Cxcl14 C-X-C motif chemokine 14, Mus musculus

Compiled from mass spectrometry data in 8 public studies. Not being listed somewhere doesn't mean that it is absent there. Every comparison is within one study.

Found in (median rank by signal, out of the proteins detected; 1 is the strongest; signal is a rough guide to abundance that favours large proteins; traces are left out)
* cultured microglia: no. 3400 of 7000 (1 study)
* cortical neurons: no. 3800 of 8600 (1 study)
* primary neurons: no. 4100 of 9200 (1 study)
* tenocytes: no. 3600 of 6200 (1 study)
* forebrain: no. 4700 of 7600 (1 study)
* somites: no. 4900 of 7800 (1 study)
* anterior presomitic mesoderm: no. 5000 of 7800 (1 study)
* thalamus: no. 6200 of 8800 (1 study)

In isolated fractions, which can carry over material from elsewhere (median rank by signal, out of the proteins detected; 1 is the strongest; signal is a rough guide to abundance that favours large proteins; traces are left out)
* dermal fibroblasts, extracellular matrix: no. 36 of 250 (1 study)

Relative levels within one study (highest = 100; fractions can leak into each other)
* cultured microglia 100, BV-2 cells 8